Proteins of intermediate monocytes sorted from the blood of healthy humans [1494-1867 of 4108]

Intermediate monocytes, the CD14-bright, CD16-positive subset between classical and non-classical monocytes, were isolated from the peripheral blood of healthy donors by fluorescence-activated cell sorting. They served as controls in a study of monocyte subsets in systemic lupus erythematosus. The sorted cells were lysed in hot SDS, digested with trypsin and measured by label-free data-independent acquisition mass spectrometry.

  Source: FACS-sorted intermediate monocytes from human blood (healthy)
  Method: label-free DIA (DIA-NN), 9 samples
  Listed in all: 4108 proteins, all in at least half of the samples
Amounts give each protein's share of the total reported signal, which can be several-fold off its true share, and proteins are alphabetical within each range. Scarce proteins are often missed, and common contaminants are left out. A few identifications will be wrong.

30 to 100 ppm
  ABHD10 (Palmitoyl-protein thioesterase ABHD10, mitochondrial)
  ABR (Active breakpoint cluster region-related protein)
  ABRAXAS2 (BRISC complex subunit Abraxas 2)
  ACAT1 (Acetyl-CoA acetyltransferase, mitochondrial)
  ACO1 (Cytoplasmic aconitate hydratase)
  ACP1 (Low molecular weight phosphotyrosine protein phosphatase)
  ACTL6A (Actin-like protein 6A)
  ACTR1A (Alpha-centractin)
  ADA2 (Adenosine deaminase 2)
  ADD1 (Alpha-adducin)
  ADK (Adenosine kinase)
  ADRM1 (Proteasomal ubiquitin receptor ADRM1)
  AFG3L2 (Mitochondrial inner membrane m-AAA protease component AFG3L2)
  AGFG1 (Arf-GAP domain and FG repeat-containing protein 1)
  AGK (Acylglycerol kinase, mitochondrial)
  AGPAT3 (1-acyl-sn-glycerol-3-phosphate acyltransferase gamma)
  AKAP13 (A-kinase anchor protein 13)
  ALG5 (Dolichyl-phosphate beta-glucosyltransferase)
  ALKBH5 (RNA demethylase ALKBH5)
  AMY1B/AMY1C/AMY1A (Alpha-amylase 1B)
  ANP32E (Acidic leucine-rich nuclear phosphoprotein 32 family member E)
  ANTXR2 (Anthrax toxin receptor 2)
  AP2A2 (AP-2 complex subunit alpha-2)
  APPL1 (DCC-interacting protein 13-alpha)
  ARFGAP2 (ADP-ribosylation factor GTPase-activating protein 2)
  ARHGAP15 (Rho GTPase-activating protein 15)
  ARHGAP27 (Rho GTPase-activating protein 27)
  ARHGAP9 (Rho GTPase-activating protein 9)
  ARL6IP1 (ADP-ribosylation factor-like protein 6-interacting protein 1)
  ARL6IP6 (ADP-ribosylation factor-like protein 6-interacting protein 6)
  ASL (Argininosuccinate lyase)
  ASPH (Aspartyl/asparaginyl beta-hydroxylase)
  ATAD3B/ATAD3A (ATPase family AAA domain-containing protein 3B)
  ATL3 (Atlastin-3)
  ATM (Serine-protein kinase ATM)
  ATP13A1 (Endoplasmic reticulum transmembrane helix translocase)
  ATP1B3 (Sodium/potassium-transporting ATPase subunit beta-3)
  ATP5F1D (ATP synthase F(1) complex subunit delta, mitochondrial)
  BCHE (Cholinesterase)
  BRD4 (Bromodomain-containing protein 4)
  BRI3BP (BRI3-binding protein)
  BST1 (ADP-ribosyl cyclase/cyclic ADP-ribose hydrolase 2)
  C3AR1 (C3a anaphylatoxin chemotactic receptor)
  CA2 (Carbonic anhydrase 2)
  CACYBP (Calcyclin-binding protein)
  CAVIN2 (Caveolae-associated protein 2)
  CBX1 (Chromobox protein homolog 1)
  CCDC22 (Coiled-coil domain-containing protein 22)
  CCDC88B (Coiled-coil domain-containing protein 88B)
  CCZ1B/CCZ1 (Vacuolar fusion protein CCZ1 homolog B)
  CD180 (CD180 antigen)
  CD74 (HLA class II histocompatibility antigen gamma chain)
  CD9 (CD9 antigen)
  CDK11B (Cyclin-dependent kinase 11B)
  CDS2 (Phosphatidate cytidylyltransferase 2)
  CFAP20 (Cilia- and flagella-associated protein 20)
  CHCHD3 (MICOS complex subunit MIC19)
  CHERP (Calcium homeostasis endoplasmic reticulum protein)
  CHMP1A (Charged multivesicular body protein 1a)
  CHMP2B (Charged multivesicular body protein 2b)
  CHMP5 (Charged multivesicular body protein 5)
  CIAPIN1 (Anamorsin)
  CISD2 (CDGSH iron-sulfur domain-containing protein 2)
  CKAP5 (Cytoskeleton-associated protein 5)
  CKB (Creatine kinase B-type)
  CNBP (CCHC-type zinc finger nucleic acid binding protein)
  CNP (2',3'-cyclic-nucleotide 3'-phosphodiesterase)
  COL1A1 (Collagen alpha-1(I) chain)
  COL3A1 (Collagen alpha-1(III) chain)
  COPZ1 (Coatomer subunit zeta-1)
  CORO2A (Coronin-2A)
  CPSF7 (Cleavage and polyadenylation specificity factor subunit 7)
  CPT2 (Carnitine O-palmitoyltransferase 2, mitochondrial)
  CREB1 (Cyclic AMP-responsive element-binding protein 1)
  CSE1L (Exportin-2)
  CSTF1 (Cleavage stimulation factor subunit 1)
  CTBS (Di-N-acetylchitobiase)
  CTR9 (RNA polymerase-associated protein CTR9 homolog)
  CTSC (Dipeptidyl peptidase 1)
  CUTC (Copper homeostasis protein cutC homolog)
  CYBRD1 (Plasma membrane ascorbate-dependent reductase CYBRD1)
  CYC1 (Cytochrome c1, heme protein, mitochondrial)
  CYRIA (CYFIP-related Rac1 interactor A)
  DCTN4 (Dynactin subunit 4)
  DCXR (L-xylulose reductase)
  DDX18 (ATP-dependent RNA helicase DDX18)
  DDX42 (ATP-dependent RNA helicase DDX42)
  DENND4B (DENN domain-containing protein 4B)
  DES (Desmin)
  DHRS4 (Dehydrogenase/reductase SDR family member 4)
  DHX16 (Pre-mRNA-splicing factor ATP-dependent RNA helicase DHX16)
  DLAT (Dihydrolipoyllysine-residue acetyltransferase component of pyruvate dehydrogenase complex, mitochondrial)
  DNAJC7 (DnaJ homolog subfamily C member 7)
  DNAJC9 (DnaJ homolog subfamily C member 9)
  DNPEP (Aspartyl aminopeptidase)
  DOCK10 (Dedicator of cytokinesis protein 10)
  DPF2 (Zinc finger protein ubi-d4)
  DPP7 (Dipeptidyl peptidase 2)
  DST (Dystonin)
  DYNC1LI1 (Cytoplasmic dynein 1 light intermediate chain 1)
  DYNLL1 (Dynein light chain 1, cytoplasmic)
  EEFSEC (Selenocysteine-specific elongation factor)
  EIF3K (Eukaryotic translation initiation factor 3 subunit K)
  ELMO2 (Engulfment and cell motility protein 2)
  EMD (Emerin)
  EML3 (Echinoderm microtubule-associated protein-like 3)
  ENDOD1 (Endonuclease domain-containing 1 protein)
  EPHX1 (Epoxide hydrolase 1)
  ERLIN2 (Erlin-2)
  EVPL (Envoplakin)
  FAM50A (Protein FAM50A)
  FARSA (Phenylalanine--tRNA ligase alpha subunit)
  FCGR2A (Low affinity immunoglobulin gamma Fc region receptor II-a)
  FDXR (NADPH:adrenodoxin oxidoreductase, mitochondrial)
  FGD3 (FYVE, RhoGEF and PH domain-containing protein 3)
  FHOD1 (FH1/FH2 domain-containing protein 1)
  FIP1L1 (Pre-mRNA 3'-end-processing factor FIP1)
  FIS1 (Mitochondrial fission 1 protein)
  FKBP15 (FK506-binding protein 15)
  FKBP4 (Peptidyl-prolyl cis-trans isomerase FKBP4)
  FKBP8 (Peptidyl-prolyl cis-trans isomerase FKBP8)
  FUBP1 (Far upstream element-binding protein 1)
  GAK (Cyclin-G-associated kinase)
  GALK1 (Galactokinase)
  GAPVD1 (GTPase-activating protein and VPS9 domain-containing protein 1)
  GAR1 (H/ACA ribonucleoprotein complex subunit 1)
  GART (Trifunctional purine biosynthetic protein adenosine-3)
  GATD3 (Glutamine amidotransferase-like class 1 domain-containing protein 3, mitochondrial)
  GBP4 (Guanylate-binding protein 4)
  GCN1 (Stalled ribosome sensor GCN1)
  GET3 (ATPase GET3)
  GFM1 (Elongation factor G, mitochondrial)
  GFUS (GDP-L-fucose synthase)
  GIT2 (ARF GTPase-activating protein GIT2)
  GLB1 (Beta-galactosidase)
  GLG1 (Golgi apparatus protein 1)
  GMPR2 (GMP reductase 2)
  GNB4 (Guanine nucleotide-binding protein subunit beta-4)
  GNG5 (Guanine nucleotide-binding protein G(I)/G(S)/G(O) subunit gamma-5)
  GOT1 (Aspartate aminotransferase, cytoplasmic)
  GPX4 (Phospholipid hydroperoxide glutathione peroxidase GPX4)
  GRHPR (Glyoxylate reductase/hydroxypyruvate reductase)
  GSDMD (Gasdermin-D)
  HACD3 (Very-long-chain (3R)-3-hydroxyacyl-CoA dehydratase 3)
  HAGH (Hydroxyacylglutathione hydrolase, mitochondrial)
  HAT1 (Histone acetyltransferase type B catalytic subunit)
  HCFC1 (Host cell factor 1)
  HDAC1 (Histone deacetylase 1)
  HDHD5 (Haloacid dehalogenase-like hydrolase domain-containing 5)
  HDLBP (Vigilin)
  HEBP1 (Heme-binding protein 1)
  HECTD1 (E3 ubiquitin-protein ligase HECTD1)
  HEXIM1 (Protein HEXIM1)
  HIBCH (3-hydroxyisobutyryl-CoA hydrolase, mitochondrial)
  HINT1 (Adenosine 5'-monophosphoramidase HINT1)
  HPX (Hemopexin)
  HSDL2 (Hydroxysteroid dehydrogenase-like protein 2)
  HSP90AB4P (Putative heat shock protein HSP 90-beta 4)
  HTATIP2 (Protein HTATIP2)
  HTATSF1 (17S U2 SnRNP complex component HTATSF1)
  HUWE1 (E3 ubiquitin-protein ligase HUWE1)
  IARS2 (Isoleucine--tRNA ligase, mitochondrial)
  IDH3A (Isocitrate dehydrogenase [NAD] subunit alpha, mitochondrial)
  IDH3B (Isocitrate dehydrogenase [NAD] subunit beta, mitochondrial)
  IGHV5-51 (Immunoglobulin heavy variable 5-51)
  IGKV4-1 (Immunoglobulin kappa variable 4-1)
  IGLL5 (Immunoglobulin lambda-like polypeptide 5)
  IMPDH1 (Inosine-5'-monophosphate dehydrogenase 1)
  IRAG2 (Inositol 1,4,5-triphosphate receptor associated 2)
  IRAK4 (Interleukin-1 receptor-associated kinase 4)
  ISOC1 (Isochorismatase domain-containing protein 1)
  ITGA4 (Integrin alpha-4)
  IWS1 (Protein IWS1 homolog)
  JAM3 (Junctional adhesion molecule C)
  KHSRP (Far upstream element-binding protein 2)
  KIF2A (Kinesin-like protein KIF2A)
  KRR1 (KRR1 small subunit processome component homolog)
  LAMTOR2 (Ragulator complex protein LAMTOR2)
  LAMTOR4 (Ragulator complex protein LAMTOR4)
  LEMD2 (LEM domain-containing protein 2)
  LIG3 (DNA ligase 3)
  LMAN1 (Protein ERGIC-53)
  LRBA (Lipopolysaccharide-responsive and beige-like anchor protein)
  LRRFIP1 (Leucine-rich repeat flightless-interacting protein 1)
  LSM6 (U6 snRNA-associated Sm-like protein LSm6)
  LSS (Lanosterol synthase)
  MAP1S (Microtubule-associated protein 1S)
  MAP3K3 (Mitogen-activated protein kinase kinase kinase 3)
  MAPRE2 (Microtubule-associated protein RP/EB family member 2)
  MARCKS (Myristoylated alanine-rich C-kinase substrate)
  MARK2 (Serine/threonine-protein kinase MARK2)
  MCTS1 (Malignant T-cell-amplified sequence 1)
  MEFV (Pyrin)
  METAP2 (Methionine aminopeptidase 2)
  MIA3 (Transport and Golgi organization protein 1 homolog)
  MLKL (Mixed lineage kinase domain-like protein)
  MOCS3 (Adenylyltransferase and sulfurtransferase MOCS3)
  MSRA (Mitochondrial peptide methionine sulfoxide reductase)
  MTMR14 (Phosphatidylinositol-3,5-bisphosphate 3-phosphatase MTMR14)
  MTPN (Myotrophin)
  MTREX (Exosome RNA helicase MTR4)
  MYCBP2 (E3 ubiquitin-protein ligase MYCBP2)
  MYG1 (MYG1 exonuclease)
  NAA16/NAA15 (N-alpha-acetyltransferase 16, NatA auxiliary subunit)
  NAGA (Alpha-N-acetylgalactosaminidase)
  NAP1L4 (Nucleosome assembly protein 1-like 4)
  NBEAL2 (Neurobeachin-like protein 2)
  NCK1 (SH2/SH3 adapter protein NCK1)
  NCOA5 (Nuclear receptor coactivator 5)
  NDUFA11 (NADH dehydrogenase [ubiquinone] 1 alpha subcomplex subunit 11)
  NDUFA13 (NADH dehydrogenase [ubiquinone] 1 alpha subcomplex subunit 13)
  NDUFA4 (Cytochrome c oxidase subunit NDUFA4)
  NDUFA5 (NADH dehydrogenase [ubiquinone] 1 alpha subcomplex subunit 5)
  NDUFA9 (NADH dehydrogenase [ubiquinone] 1 alpha subcomplex subunit 9, mitochondrial)
  NHERF1 (Na(+)/H(+) exchange regulatory cofactor NHE-RF1)
  NLN (Neurolysin, mitochondrial)
  NLRC4 (NLR family CARD domain-containing protein 4)
  NMNAT1 (Nicotinamide/nicotinic acid mononucleotide adenylyltransferase 1)
  NOLC1 (Nucleolar and coiled-body phosphoprotein 1)
  NPEPPS (Puromycin-sensitive aminopeptidase)
  NRDC (Nardilysin)
  NT5C2 (Cytosolic purine 5'-nucleotidase)
  NUCB1 (Nucleobindin-1)
  NUP50 (Nuclear pore complex protein Nup50)
  OPA1 (Dynamin-like GTPase OPA1, mitochondrial)
  OSBP (Oxysterol-binding protein 1)
  PARVB (Beta-parvin)
  PARVG (Gamma-parvin)
  PDLIM1 (PDZ and LIM domain protein 1)
  PDLIM2 (PDZ and LIM domain protein 2)
  PDLIM5 (PDZ and LIM domain protein 5)
  PDS5A (Sister chromatid cohesion protein PDS5 homolog A)
  PFKP (ATP-dependent 6-phosphofructokinase, platelet type)
  PGLS (6-phosphogluconolactonase)
  PICALM (Phosphatidylinositol-binding clathrin assembly protein)
  PIN4 (Peptidyl-prolyl cis-trans isomerase NIMA-interacting 4)
  PKN1 (Serine/threonine-protein kinase N1)
  PLOD3 (Multifunctional procollagen lysine hydroxylase and glycosyltransferase LH3)
  PLP1 (Myelin proteolipid protein)
  PLRG1 (Pleiotropic regulator 1)
  PLXNB2 (Plexin-B2)
  POLR2A (DNA-directed RNA polymerase II subunit RPB1)
  POLR2B (DNA-directed RNA polymerase II subunit RPB2)
  PPFIA1 (Liprin-alpha-1)
  PPIF (Peptidyl-prolyl cis-trans isomerase F, mitochondrial)
  PPIG (Peptidyl-prolyl cis-trans isomerase G)
  PPM1A (Protein phosphatase 1A)
  PPM1G (Protein phosphatase 1G)
  PPP1R7 (Protein phosphatase 1 regulatory subunit 7)
  PPP1R9B (Neurabin-2)
  PPP2R2A (Serine/threonine-protein phosphatase 2A 55 kDa regulatory subunit B alpha isoform)
  PPP2R5A (Serine/threonine-protein phosphatase 2A 56 kDa regulatory subunit alpha isoform)
  PPP3CB/PPP3CA (Serine/threonine-protein phosphatase 2B catalytic subunit beta isoform)
  PREX1 (Phosphatidylinositol 3,4,5-trisphosphate-dependent Rac exchanger 1 protein)
  PRF1 (Perforin-1)
  PRKCH (Protein kinase C eta type)
  PRP4K (Serine/threonine-protein kinase PRP4 homolog)
  PRPF31 (U4/U6 small nuclear ribonucleoprotein Prp31)
  PRPF38B (Pre-mRNA-splicing factor 38B)
  PSIP1 (PC4 and SFRS1-interacting protein)
  PSMB7 (Proteasome subunit beta type-7)
  PSMD13 (26S proteasome non-ATPase regulatory subunit 13)
  PSMF1 (Proteasome inhibitor PI31 subunit)
  PTBP3 (Polypyrimidine tract-binding protein 3)
  PTPA (Serine/threonine-protein phosphatase 2A activator)
  PTPN11 (Tyrosine-protein phosphatase non-receptor type 11)
  PTPRJ (Receptor-type tyrosine-protein phosphatase eta)
  PTTG1IP (Pituitary tumor-transforming gene 1 protein-interacting protein)
  QDPR (Dihydropteridine reductase)
  QNG1 (Queuosine 5'-phosphate N-glycosylase/hydrolase)
  QSOX1 (Sulfhydryl oxidase 1)
  RAB4B (Ras-related protein Rab-4B)
  RAB5A (Ras-related protein Rab-5A)
  RAB5B (Ras-related protein Rab-5B)
  RAD50 (DNA repair protein RAD50)
  RANBP1 (Ran-specific GTPase-activating protein)
  RANGAP1 (Ran GTPase-activating protein 1)
  RAP2A/RAP2B/RAP2C (Ras-related protein Rap-2a)
  RAP2C (Ras-related protein Rap-2c)
  RBBP7 (Histone-binding protein RBBP7)
  RBM22 (Pre-mRNA-splicing factor RBM22)
  RBMS1 (RNA-binding motif, single-stranded-interacting protein 1)
  RBP4 (Retinol-binding protein 4)
  RENBP (N-acylglucosamine 2-epimerase)
  RIGI (Antiviral innate immune response receptor RIG-I)
  RIN3 (Ras and Rab interactor 3)
  RNF113A (E3 ubiquitin-protein ligase RNF113A)
  RNF20 (E3 ubiquitin-protein ligase BRE1A)
  RNF40 (E3 ubiquitin-protein ligase BRE1B)
  RNMT (mRNA cap guanine-N(7) methyltransferase)
  RO60 (RNA-binding protein RO60)
  RPA3 (Replication protein A 14 kDa subunit)
  RPLP1 (Large ribosomal subunit protein P1)
  RRP12 (RRP12-like protein)
  RTF1 (RNA polymerase-associated protein RTF1 homolog)
  SART1 (U4/U6.U5 tri-snRNP-associated protein 1)
  SCAMP3 (Secretory carrier-associated membrane protein 3)
  SDCBP (Syntenin-1)
  SEC13 (Protein SEC13 homolog)
  SEC23IP (SEC23-interacting protein)
  SEC63 (Translocation protein SEC63 homolog)
  SERF2 (Small EDRK-rich factor 2)
  SERPINB2 (Plasminogen activator inhibitor 2)
  SERPIND1 (Heparin cofactor 2)
  SF3A1 (Splicing factor 3A subunit 1)
  SF3A3 (Splicing factor 3A subunit 3)
  SFXN1 (Sideroflexin-1)
  SLC44A2 (Choline transporter-like protein 2)
  SLTM (SAFB-like transcription modulator)
  SMAP1 (Stromal membrane-associated protein 1)
  SMARCB1 (SWI/SNF-related matrix-associated actin-dependent regulator of chromatin subfamily B member 1)
  SMARCC1 (SWI/SNF complex subunit SMARCC1)
  SNRPF (Small nuclear ribonucleoprotein F)
  SNU13 (NHP2-like protein 1)
  SNW1 (SNW domain-containing protein 1)
  SNX1 (Sorting nexin-1)
  SNX18 (Sorting nexin-18)
  SNX3 (Sorting nexin-3)
  SP100 (Nuclear autoantigen Sp-100)
  SP110 (Sp110 nuclear body protein)
  SPI1 (Transcription factor PU.1)
  SPNS1 (Protein spinster homolog 1)
  SPTLC1 (Serine palmitoyltransferase 1)
  SRC (Proto-oncogene tyrosine-protein kinase Src)
  SRP54 (Signal recognition particle subunit SRP54)
  SRP9 (Signal recognition particle 9 kDa protein)
  STAT3 (Signal transducer and activator of transcription 3)
  STING1 (Stimulator of interferon genes protein)
  STX12 (Syntaxin-12)
  SUPT5H (Transcription elongation factor SPT5)
  SWAP70 (Switch-associated protein 70)
  SYTL1 (Synaptotagmin-like protein 1)
  TCEA1 (Transcription elongation factor A protein 1)
  TGFB1 (Transforming growth factor beta-1 proprotein)
  THOC2 (THO complex subunit 2)
  TLN2 (Talin-2)
  TLR8 (Toll-like receptor 8)
  TMBIM1 (Protein lifeguard 3)
  TMCC3 (Transmembrane and coiled-coil domain protein 3)
  TMCO1 (Calcium load-activated calcium channel)
  TMEM40 (Transmembrane protein 40)
  TMPRSS13 (Transmembrane protease serine 13)
  TOLLIP (Toll-interacting protein)
  TOMM70 (Mitochondrial import receptor subunit TOM70)
  TPM2/TPM4 (Tropomyosin beta chain)
  TPMT (Thiopurine S-methyltransferase)
  TSFM (Elongation factor Ts, mitochondrial)
  TSNAX (Translin-associated protein X)
  TSPAN14 (Tetraspanin-14)
  TSR1 (Pre-rRNA-processing protein TSR1 homolog)
  TUBB6 (Tubulin beta-6 chain)
  UBA6 (Ubiquitin-like modifier-activating enzyme 6)
  UBA7 (Ubiquitin-like modifier-activating enzyme 7)
  UPF1 (Regulator of nonsense transcripts 1)
  UQCRQ (Cytochrome b-c1 complex subunit 8)
  USP14 (Ubiquitin carboxyl-terminal hydrolase 14)
  USP15 (Ubiquitin carboxyl-terminal hydrolase 15)
  VPS11 (Vacuolar protein sorting-associated protein 11 homolog)
  VPS26B (Vacuolar protein sorting-associated protein 26B)
  VPS33A (Vacuolar protein sorting-associated protein 33A)
  VPS36 (Vacuolar protein-sorting-associated protein 36)
  VRK1 (Serine/threonine-protein kinase VRK1)
  VTI1B (Vesicle transport through interaction with t-SNAREs homolog 1B)
  WAS (Actin nucleation-promoting factor WAS)
  WASHC4 (WASH complex subunit 4)
  WBP11 (WW domain-binding protein 11)
  WDFY1 (WD repeat and FYVE domain-containing protein 1)
  WDR37 (WD repeat-containing protein 37)
  WDR70 (WD repeat-containing protein 70)
  WNK1 (Serine/threonine-protein kinase WNK1)
  YKT6 (Synaptobrevin homolog YKT6)
  ZC3HAV1 (Zinc finger CCCH-type antiviral protein 1)
  ZNF638 (Zinc finger protein 638)
  ZNF706 (Zinc finger protein 706)